# EKC/KEOPS complex subunit TP53RK (TP53RK) in Homo sapiens (entries 1 to 295 of 590)

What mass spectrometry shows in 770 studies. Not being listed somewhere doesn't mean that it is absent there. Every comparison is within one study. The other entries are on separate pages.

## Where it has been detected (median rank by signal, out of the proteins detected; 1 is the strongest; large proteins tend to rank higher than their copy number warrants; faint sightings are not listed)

- MUTZ-3 cells | no. 97 of 4200 (1 study)
- VL-17A cells | no. 750 of 6100 (1 study)
- prostate tumor orthograft (Homo sapiens with Mus musculus) | no. 570 of 3000 (1 study)
- NCI-H660 cells | no. 1200 of 9500 (1 study)
- Merkel cell carcinoma xenograft tumor (Homo sapiens with Mus musculus) | no. 1400 of 11000 (1 study)
- macrophages | no. 870 of 3900 (1 study)
- telencephalic organoids | no. 1200 of 5900 (1 study)
- lymphoma cell lines | no. 1600 of 9100 (1 study)
- mobilized peripheral blood CD34+ cells | no. 1500 of 8300 (1 study)
- MD55A3 cells | no. 1500 of 7700 (1 study)
- neurons | no. 1400 of 5800 (1 study)
- MV4-11 cells | no. 1500 of 6300 (6 studies, 760 to 2200)
- double-positive cells | no. 1400 of 5800 (1 study)
- pluripotent stem cells | no. 1400 of 5600 (1 study)
- leukemic stem/progenitor cells | no. 1700 of 7800 (1 study)
- 143B cells | no. 1300 of 4500 (1 study)
- pancreas | no. 1500 of 6200 (3 studies, 720 to 3000)
- microglia | no. 1700 of 7200 (1 study)
- iPSC-derived microglia | no. 1600 of 6500 (3 studies, 1500 to 1800)
- spleen | no. 1100 of 3200 (1 study)
- bronchoalveolar lavage fluid | no. 1400 of 4600 (1 study)
- NCI-H2030 cells | no. 1500 of 5600 (2 studies, 1500 to 1600)
- MDA-MB-415 cells | no. 1300 of 4000 (1 study)
- right atrial appendage | no. 1300 of 3900 (1 study)
- endometrium | no. 1300 of 4000 (1 study)
- BLM cells | no. 1900 of 7700 (1 study)
- prostate cancer cells | no. 2100 of 9600 (1 study)
- MOLM-13 cells | no. 1900 of 7600 (2 studies, 1500 to 2300)
- melanoma tumor | no. 1100 of 2700 (1 study)
- Jurkat cells | no. 1700 of 5900 (18 studies, middle half 1500 to 2400)
- PeTa cells | no. 1300 of 3700 (1 study)
- B-ALL cells | no. 940 of 1800 (1 study)
- Ramos cells | no. 1500 of 4500 (5 studies, 1400 to 4000)
- H4 neuroglioma cells | no. 1300 of 3500 (1 study)
- T cells | no. 1500 of 4400 (5 studies, 1100 to 3200)
- WaGa cells (Homo sapiens with Merkel cell polyomavirus) | no. 1500 of 4200 (1 study)
- cancer-associated fibroblasts | no. 1800 of 6700 (2 studies, 1700 to 2000)
- Kasumi-1 cells | no. 1500 of 4500 (3 studies, 1500 to 2700)
- induced neurons | no. 2000 of 7600 (3 studies, 1800 to 3900)
- CD4+ T cells | no. 2000 of 7700 (3 studies, 1500 to 5100)
- skin tumor | no. 1900 of 6500 (1 study)
- LNCaP cells | no. 1900 of 6400 (4 studies, 1300 to 2700)
- SK-MEL-147 cells | no. 2100 of 8000 (1 study)
- HCC1937 cells | no. 1500 of 4100 (1 study)
- H1299 cells | no. 2000 of 7300 (3 studies, 1900 to 3200)
- tonsil | no. 1700 of 5000 (1 study)
- colon organoids | no. 2100 of 7500 (1 study)
- articular chondrocytes | no. 2100 of 7200 (1 study)
- OCI-AML2 cells | no. 1800 of 5200 (2 studies, 1200 to 2300)
- MCF7 and T47D cells | no. 2100 of 7400 (1 study)
- HEK293 Flp-In cells | no. 2300 of 8400 (1 study)
- iPSC-derived dopaminergic neurons | no. 2300 of 8800 (1 study)
- GP2d cells | no. 1900 of 6200 (1 study)
- AML cells | no. 1900 of 5800 (4 studies, 1500 to 4000)
- pancreatic neuroendocrine neoplasm | no. 2100 of 7000 (1 study)
- NCI-H1975 cells | no. 1800 of 5500 (2 studies, 1800 to 1900)
- ovarian tumor | no. 2200 of 7300 (3 studies, 2000 to 2400)
- trophectoderm-like cells | no. 2400 of 8600 (1 study)
- PC-3 cells | no. 2000 of 6400 (9 studies, middle half 1700 to 2600)
- mammary epithelial and breast cancer cell lines | no. 1700 of 4300 (1 study)
- SW1463 cells | no. 2400 of 8600 (1 study)
- AML blasts | no. 2000 of 5800 (2 studies, 1200 to 2700)
- medulloblastoma tumor | no. 2400 of 8300 (1 study)
- SK-N-BE(2) cells | no. 2100 of 6800 (2 studies, 790 to 3500)
- patient-derived tumoroids | no. 2100 of 6600 (1 study)
- CD34+ hematopoietic stem/progenitor cells | no. 2200 of 7000 (1 study)
- neural progenitor cells | no. 2200 of 7300 (3 studies, 1400 to 2700)
- KM12L4a cells | no. 2000 of 5600 (1 study)
- SaOS-2 cells | no. 1900 of 5400 (2 studies, 1000 to 2800)
- MEG-01 cells | no. 2200 of 7300 (2 studies, 2000 to 2500)
- retinal pigment epithelium | no. 2200 of 7100 (1 study)
- CD8+ CAR-T cells | no. 2100 of 6400 (1 study)
- melanoma | no. 2300 of 7300 (3 studies, 1800 to 2500)
- cancer cell lines | no. 2200 of 6600 (1 study)
- PL-21 cells | no. 2000 of 5700 (1 study)
- MKL-1 cells (Homo sapiens with Merkel cell polyomavirus) | no. 1700 of 3900 (1 study)
- CD3+ T cells | no. 1500 of 3100 (1 study)
- glioma stem cells | no. 2500 of 8500 (2 studies, 2000 to 3000)
- UT-7 cells | no. 2100 of 5900 (1 study)
- SK-MEL-2 cells | no. 2200 of 6600 (1 study)
- thymus | no. 1500 of 3100 (1 study)
- OVCAR-8 cells | no. 2200 of 6300 (2 studies, 2100 to 2300)
- OE19 cells | no. 1600 of 3200 (1 study)
- BT-20 cells | no. 2100 of 6000 (2 studies, 1300 to 3000)
- MO3.13 cells | no. 1400 of 2600 (2 studies, 650 to 2100)
- osteosarcoma cells | no. 2300 of 7100 (1 study)
- T-REx-293 cells | no. 2300 of 7100 (2 studies, 1700 to 2900)
- Flp-In 293 cells | no. 2400 of 7700 (1 study)
- 1321N1 cells | no. 2900 of 11000 (1 study)
- NT2-D1 cells | no. 1900 of 4800 (1 study)
- DLD-1 cells | no. 2700 of 9300 (2 studies, 2500 to 2900)
- EOL-1 cells | no. 2100 of 5900 (1 study)
- U2OS cells | no. 2100 of 5900 (16 studies, middle half 1900 to 2400)
- naive T cells | no. 2100 of 5400 (1 study)
- SEM cells | no. 2500 of 8100 (1 study)
- THP-1 cells | no. 2200 of 5900 (13 studies, middle half 1800 to 2400)
- K562 cells | no. 2300 of 6500 (16 studies, middle half 2200 to 3100)
- A2780 cells | no. 2500 of 7600 (2 studies)
- SK-MEL-239 cells | no. 2000 of 4700 (1 study)
- SKOV3-IP1 cells | no. 2300 of 6300 (1 study)
- THP-1 macrophages | no. 2200 of 5500 (7 studies, 1700 to 4000)
- HCT-15 cells | no. 2200 of 5400 (1 study)
- skin organoid epidermis | no. 2500 of 7100 (1 study)
- endothelial colony forming cells | no. 2700 of 8300 (1 study)
- choroid plexus organoids | no. 2300 of 6300 (1 study)
- skin fibroblasts | no. 2500 of 7300 (2 studies, 2100 to 3000)
- HEK293T cells | no. 2200 of 5600 (36 studies, middle half 2000 to 2800)
- conventional CD4+ T cells | no. 1600 of 3000 (1 study)
- BT-549 cells | no. 2500 of 7000 (3 studies, 2300 to 3300)
- blood outgrowth endothelial cells | no. 2700 of 8300 (1 study)
- skeletal muscle myotubes | no. 1800 of 3600 (1 study)
- cardiac endothelial cells | no. 2700 of 8400 (1 study)
- peripheral blood leukocytes | no. 1900 of 4100 (1 study)
- kidney endothelial cells | no. 2700 of 8500 (1 study)
- pancreatic islets | no. 2300 of 5800 (2 studies, 1600 to 3000)
- colon goblet cells | no. 2500 of 6800 (1 study)
- H460 cells | no. 2400 of 6500 (1 study)
- LP-1 cells | no. 2700 of 8100 (1 study)
- chronic lymphocytic leukemia cells | no. 1800 of 3600 (2 studies, 1600 to 2000)
- brain endothelial cells | no. 2800 of 8500 (1 study)
- liver endothelial cells | no. 2800 of 8400 (1 study)
- SIG-M5 cells | no. 2300 of 5800 (1 study)
- KG-1 cells | no. 2300 of 6000 (1 study)
- skin-derived mast cells | no. 1900 of 4100 (1 study)
- breast tumor | no. 2100 of 4600 (5 studies, 1200 to 2500)
- low-density neutrophils | no. 1700 of 3200 (1 study)
- differentiated neurons | no. 1700 of 3200 (1 study)
- HL-60 cells | no. 2300 of 5700 (3 studies, 1800 to 3900)
- H441 cells | no. 2700 of 7700 (2 studies, 2600 to 2700)
- KM12C cells | no. 2500 of 6800 (1 study)
- exocrine pancreas | no. 2300 of 5800 (2 studies, 1600 to 3000)
- JeKo-1 cells | no. 2300 of 5500 (1 study)
- SiHa cells (Homo sapiens with Human papillomavirus type 16) | no. 1900 of 3900 (1 study)
- RKO cells | no. 2400 of 5900 (7 studies, 930 to 3200)
- dentate gyrus | no. 2200 of 4900 (1 study)
- RS4;11 cells | no. 2400 of 5800 (1 study)
- HaCaT cells | no. 2800 of 8400 (3 studies, 2300 to 3800)
- regulatory T cells | no. 1700 of 3100 (1 study)
- HepAD38 cells | no. 2100 of 4400 (1 study)
- OCI cells | no. 1600 of 2600 (1 study)
- neutrophils | no. 2000 of 4000 (2 studies, 1900 to 2000)
- K029A cells | no. 2500 of 6600 (1 study)
- T-ALL cells | no. 2700 of 7500 (1 study)
- PLB-985 cells | no. 2400 of 5900 (1 study)
- lung endothelial cells | no. 2900 of 8500 (1 study)
- RPMI-8226 cells | no. 2500 of 6200 (2 studies, 1600 to 3300)
- COR-L24 cells | no. 2900 of 8500 (1 study)
- B cells | no. 2200 of 4900 (2 studies, 1200 to 3100)
- aortic endothelial cells | no. 2900 of 8600 (1 study)
- SCC13 cells | no. 2100 of 4400 (1 study)
- LNCaP AI cells | no. 2600 of 6700 (1 study)
- CD4+CCR6+ T cells | no. 2300 of 5000 (1 study)
- HepG2 cells | no. 2800 of 7400 (14 studies, middle half 2600 to 3600)
- PSN1 cells | no. 3000 of 8900 (1 study)
- KM12SM cells | no. 2600 of 6700 (1 study)
- KG-1a cells | no. 2500 of 6000 (1 study)
- SET-2 cells | no. 2500 of 5900 (1 study)
- ME-1 cells | no. 2500 of 5800 (1 study)
- LOUCY cells | no. 2000 of 3600 (1 study)
- HPB-ALL cells | no. 1900 of 3200 (1 study)
- OECM-1 cells | no. 2700 of 6700 (1 study)
- EA.hy926 cells | no. 2900 of 7900 (2 studies)
- Calu-3 cells | no. 2800 of 7400 (2 studies, 2000 to 3600)
- CCRF-CEM cells | no. 2000 of 3600 (1 study)
- oral squamous cell carcinoma | no. 2200 of 4600 (1 study)
- anterior lens capsule | no. 2400 of 5500 (1 study)
- umbilical cord blood | no. 1500 of 2200 (1 study)
- MOLT-16 cells | no. 1900 of 3400 (1 study)
- dermal microvascular endothelial cells | no. 2700 of 6700 (2 studies, 2600 to 2800)
- monocytes | no. 1900 of 3400 (2 studies, 1600 to 2200)
- podocytes | no. 1600 of 2400 (1 study)
- induced pluripotent stem cells | no. 2900 of 7800 (11 studies, middle half 2500 to 3400)
- peripheral blood leukemia cells | no. 2500 of 5600 (3 studies, 2200 to 2600)
- BT-474 cells | no. 2600 of 5800 (4 studies, 1400 to 3100)
- A549-hACE2 cells | no. 2700 of 6700 (1 study)
- synovial membrane | no. 2800 of 7000 (1 study)
- Mono-Mac-6 cells | no. 2600 of 6000 (1 study)
- cerebral organoids | no. 2800 of 6800 (5 studies, 2300 to 4300)
- A549-hACE2 cells (Homo sapiens with Severe acute respiratory syndrome coronavirus 2) | no. 2700 of 6700 (1 study)
- OV81.2 cells | no. 2800 of 7200 (1 study)
- peripheral blood mononuclear cells | no. 2700 of 6300 (3 studies, 2300 to 2800)
- SK-MEL-28 cells | no. 3500 of 11000 (1 study)
- memory T cells | no. 2500 of 5500 (1 study)
- adrenal gland | no. 2700 of 6300 (3 studies, 1800 to 3800)
- iPSC-derived astrocytes | no. 2800 of 6900 (2 studies, 2100 to 3500)
- PEER cells | no. 2000 of 3400 (1 study)
- P12-ICHIKAWA cells | no. 1900 of 3300 (1 study)
- A549 cells (Homo sapiens with Influenza B virus) | no. 2500 of 5300 (1 study)
- giant cell tumor of bone cells | no. 2800 of 7000 (1 study)
- TT cells | no. 3000 of 8100 (1 study)
- MDA-MB-231-LM2 cells | no. 2500 of 5600 (1 study)
- SK-BR-3 cells | no. 2200 of 4400 (2 studies, 2000 to 2500)
- lentoid bodies | no. 3200 of 8700 (1 study)
- MDA-MB-231 cells | no. 2400 of 4900 (26 studies, middle half 2000 to 2700)
- honeycomb cyst airway | no. 2000 of 3500 (1 study)
- SW480 cells | no. 2900 of 7400 (6 studies, 1900 to 3700)
- Panc-1 cells | no. 2800 of 6600 (5 studies, 2000 to 2900)
- NB1 cells | no. 3100 of 8300 (2 studies, 2300 to 3900)
- SCC61 cells | no. 2000 of 3300 (1 study)
- iPSC-derived macrophages | no. 2500 of 5300 (3 studies, 2000 to 3100)
- peripheral blood AML blasts | no. 2500 of 5500 (1 study)
- mesangial cells | no. 2900 of 6800 (1 study)
- vertebra | no. 2600 of 5700 (1 study)
- SUP-T1 cells | no. 1800 of 2700 (2 studies, 1600 to 2100)
- SW620 cells | no. 2900 of 6800 (3 studies, 2200 to 3800)
- QBI-293 cells | no. 2900 of 7000 (1 study)
- foreskin fibroblasts | no. 3000 of 7200 (1 study)
- THP-1 cells (Homo sapiens with Mycobacterium marinum) | no. 1900 of 3100 (1 study)
- NBL-S cells | no. 2200 of 3900 (1 study)
- CD8+ T cells | no. 1800 of 2600 (1 study)
- T24 cells | no. 3100 of 7700 (2 studies, 2200 to 4000)
- hepatocytes | no. 2100 of 3500 (3 studies, 2000 to 2700)
- NCI-H1568 cells | no. 3000 of 7200 (1 study)
- HEK293 cells | no. 2900 of 7000 (34 studies, middle half 2300 to 3600)
- LM2 cells | no. 3000 of 7400 (1 study)
- ventricular zone | no. 1800 of 2600 (1 study)
- MCF-7 cells | no. 2900 of 6600 (15 studies, middle half 2200 to 3200)
- VCaP cells | no. 2800 of 6300 (2 studies, 2300 to 3300)
- MM6 cells | no. 2700 of 5900 (1 study)
- Calu-3 cells (Homo sapiens with Severe acute respiratory syndrome coronavirus 2) | no. 3100 of 7400 (3 studies, 2100 to 3100)
- OCI-AML5 cells | no. 2700 of 5900 (1 study)
- WM239A cells | no. 3000 of 7200 (1 study)
- embryonic stem cells | no. 3000 of 7200 (5 studies, 2800 to 3700)
- SUM159PT cells | no. 2700 of 5600 (4 studies, 2100 to 3800)
- granulosa cells | no. 2700 of 5700 (1 study)
- colorectal cancer organoids | no. 2800 of 6300 (2 studies, 1900 to 3800)
- primary hepatocytes | no. 2600 of 5400 (2 studies, 2600 to 2700)
- kidney tubular epithelial cells | no. 3500 of 9200 (1 study)
- intermediate monocytes | no. 2300 of 4100 (1 study)
- myocardium | no. 2800 of 6000 (1 study)
- BxPC-3 cells | no. 2100 of 3400 (2 studies, 2000 to 2200)
- A549 cells | no. 3000 of 6900 (21 studies, middle half 2600 to 3100)
- A673 cells | no. 2800 of 5900 (2 studies, 2700 to 2900)
- hematopoietic stem cells | no. 2100 of 3500 (1 study)
- HUVEC-CS cells | no. 2800 of 5900 (1 study)
- iPSC-derived cardiac cells | no. 3000 of 6800 (1 study)
- kidney tubulointerstitium | no. 3000 of 6800 (1 study)
- cartilage chondrocytes | no. 2000 of 3100 (1 study)
- U1 cells (Homo sapiens with Human immunodeficiency virus 1) | no. 2900 of 6400 (1 study)
- monocytes (Homo sapiens with Zika virus) | no. 1900 of 2800 (1 study)
- CD4+ CAR-T cells | no. 2600 of 5100 (1 study)
- UM-UC-3 cells | no. 2600 of 5200 (1 study)
- HT-1080 cells | no. 3000 of 6600 (4 studies, 2300 to 4800)
- pancreatic cancer cells | no. 2900 of 6300 (1 study)
- SD-1 cells | no. 2800 of 5700 (1 study)
- differentiated neural progenitor cells | no. 2800 of 5900 (1 study)
- U937 cells | no. 2800 of 5800 (5 studies, 1300 to 4200)
- AGS cells | no. 2700 of 5300 (3 studies, 2100 to 2700)
- JSQ-3 cells | no. 2100 of 3300 (1 study)
- H1792 cells | no. 2000 of 2900 (1 study)
- AMO-1 cells | no. 2700 of 5300 (1 study)
- embryoid bodies | no. 3100 of 7200 (1 study)
- pelvis | no. 2700 of 5400 (1 study)
- OPM-2 cells | no. 3300 of 8100 (1 study)
- LM3 cells | no. 2700 of 5300 (1 study)
- iPSC-derived midbrain progenitor cells | no. 3000 of 6700 (1 study)
- cardiac organoids | no. 3000 of 6600 (1 study)
- HSB-2 cells | no. 2100 of 3300 (1 study)
- A549-ACE2 cells (Homo sapiens with Severe acute respiratory syndrome coronavirus 2) | no. 2800 of 5700 (3 studies, 2800 to 3200)
- teratoma | no. 2200 of 3400 (1 study)
- MFM223 and MDA-MB-231 cells | no. 3100 of 6900 (1 study)
- coronary artery endothelial cells | no. 2600 of 4800 (2 studies, 2300 to 2800)
- jejunal enterocytes | no. 2900 of 6200 (1 study)
- mammary xenograft tumor (Homo sapiens with Mus musculus) | no. 3400 of 8100 (1 study)
- stem cell-derived cerebral organoids | no. 2800 of 5600 (1 study)
- cholangiocytes | no. 3200 of 7500 (1 study)
- KYSE-270 cells | no. 3400 of 8300 (1 study)
- OCI-AML3 cells | no. 2500 of 4300 (3 studies, 1600 to 3100)
- bone marrow mesenchymal stem cells | no. 2800 of 5500 (2 studies, 2500 to 3100)
- cultured cancer cells | no. 3400 of 8300 (1 study)
- HAP1 cells | no. 3200 of 7100 (9 studies, middle half 2600 to 3500)
- skin mast cells | no. 2000 of 2900 (1 study)
- MDA-MB-468 cells | no. 2800 of 5600 (5 studies, 1600 to 2900)
- HUVEC | no. 3300 of 7500 (4 studies, 2600 to 3600)
- lung adenocarcinoma cells | no. 3200 of 7100 (2 studies, 2600 to 3800)
- HPAF-II cells | no. 2600 of 4900 (1 study)
- Expi293F cells | no. 2200 of 3400 (1 study)
- adipose tissue mast cells | no. 2100 of 3000 (1 study)
- colorectal adenoma | no. 2700 of 5200 (2 studies, 2600 to 2800)
- osteoblasts | no. 3200 of 7100 (1 study)
- lung tumor | no. 3100 of 6800 (2 studies, 2900 to 3300)
- blood neutrophils | no. 2400 of 4100 (3 studies, 1300 to 2500)
- NLF cells | no. 2300 of 3600 (1 study)
- lung | no. 3600 of 8800 (3 studies, 2300 to 4800)
- UPMD2 cells | no. 2100 of 3200 (1 study)
- vertebra bone marrow | no. 2800 of 5400 (1 study)
- ALL-SIL cells | no. 2200 of 3300 (1 study)
- MelJuSo cells | no. 2700 of 5000 (2 studies, 2200 to 3200)
- imBMEP-A cells | no. 2300 of 3500 (1 study)
- 293T cells (Homo sapiens with Severe acute respiratory syndrome coronavirus 2) | no. 3300 of 7600 (1 study)
- iPSC-derived neural cells | no. 3500 of 8300 (1 study)
- umbilical vein endothelial cells | no. 2900 of 5900 (3 studies, 2200 to 3300)
- A549 cells (Homo sapiens with Influenza A virus) | no. 3200 of 7100 (4 studies, 2800 to 3800)
- THP-1 cells (Homo sapiens with Semliki Forest virus) | no. 2700 of 4900 (1 study)
- iPSC-derived midbrain dopaminergic neurons | no. 3200 of 6800 (2 studies, 2100 to 4200)